## Large ribosomal subunit protein eL30 (rpl30e) in Methanococcus maripaludis

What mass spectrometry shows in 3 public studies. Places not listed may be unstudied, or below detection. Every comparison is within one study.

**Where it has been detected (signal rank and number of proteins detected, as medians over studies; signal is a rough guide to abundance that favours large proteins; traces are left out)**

cultured cells (Methanococcus maripaludis with Desulfovibrio vulgaris)	no. 340 of 3000 (1 study)
cultured cells	no. 370 of 730 (3 studies, 100 to 420)

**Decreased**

HR2 coculture sample 1000 vs ancestral coculture, in syntrophic coculture of Methanococcus maripaludis and Desulfovibrio vulgaris: 1.8-fold (n=5)